# Schizosaccharomyces pombe cip2 (RNA-binding post-transcriptional regulator cip2)

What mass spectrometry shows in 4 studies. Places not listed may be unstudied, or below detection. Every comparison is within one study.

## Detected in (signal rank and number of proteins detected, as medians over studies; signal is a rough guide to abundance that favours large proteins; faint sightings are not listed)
  cultured cells; rank 1100 of 2400 (3 studies, 610 to 1300)

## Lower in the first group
  thiamine (3 h, slp1 repression) vs no thiamine (3 h) [fission yeast p41-nmt1:slp1 cells grown in EMM]: 1.6× (n=4)
  thiamine (4 h, slp1 repression) vs 0 h [fission yeast p41-nmt1:slp1 cells grown in EMM]: 2.6× (n=4)
  phosphate starvation for 12 h vs phosphate-replete medium [culture medium of Schizosaccharomyces pombe cells grown in defined synthetic medium for 12 h]: 1.6× (n=3)